**GntR-family transcriptional regulator (SCO7168) in Streptomyces coelicolor**

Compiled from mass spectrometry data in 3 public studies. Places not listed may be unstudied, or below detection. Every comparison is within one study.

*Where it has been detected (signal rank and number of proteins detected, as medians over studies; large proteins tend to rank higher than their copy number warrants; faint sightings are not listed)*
cultured cells: #1000 of 1900 (3 studies, 950 to 1000)

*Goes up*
M1152 vs M145 at 33 h after inoculation [mycelium of Streptomyces coelicolor M1152 from batch fermentations vs mycelium of Streptomyces coelicolor M145 from batch fermentations]: quantified only in M1152 33 h (n=3)

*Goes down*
strain 2H1A vs wild type [Streptomyces coelicolor colonies grown on SFM agar]: 1.5-fold (n=3)
strain 8H1B vs wild type [Streptomyces coelicolor colonies grown on SFM agar]: quantified only in Wild type (n=3)
strain 9H1A vs wild type [Streptomyces coelicolor colonies grown on SFM agar]: quantified only in Wild type (n=3)
strain 9H1B vs wild type [Streptomyces coelicolor colonies grown on SFM agar]: quantified only in Wild type (n=3)